== Cer with a 16:1 acyl chain ==

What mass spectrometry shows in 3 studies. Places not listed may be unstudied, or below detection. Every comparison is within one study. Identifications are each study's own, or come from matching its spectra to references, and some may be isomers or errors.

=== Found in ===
epididymal adipose tissue (Mus musculus): 1 study
cerebral cortex (Mus musculus): 1 study
liver (Mus musculus): 1 study
skeletal muscle (Mus musculus): 1 study
entorhinal cortex (Mus musculus): 1 study
primary visual cortex (Mus musculus): 1 study

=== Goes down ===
liver of male C57BL/6J mice; aged (112 weeks) vs young (8 weeks): 1.7-fold (n=5)